PTPMT1 – Phosphatidylglycerophosphatase and protein-tyrosine phosphatase 1 in Bos taurus [Q2NKZ7]

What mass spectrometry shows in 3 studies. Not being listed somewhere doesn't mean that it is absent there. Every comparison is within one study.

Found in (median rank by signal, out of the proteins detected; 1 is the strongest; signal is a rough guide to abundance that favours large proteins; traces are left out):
  sperm; #1500 of 2500 (1 study)
  myoblasts; #3300 of 4800 (1 study)

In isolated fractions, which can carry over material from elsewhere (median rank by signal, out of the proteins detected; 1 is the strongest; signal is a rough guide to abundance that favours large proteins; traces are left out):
  heart, mitochondria; #800 of 3500 (1 study)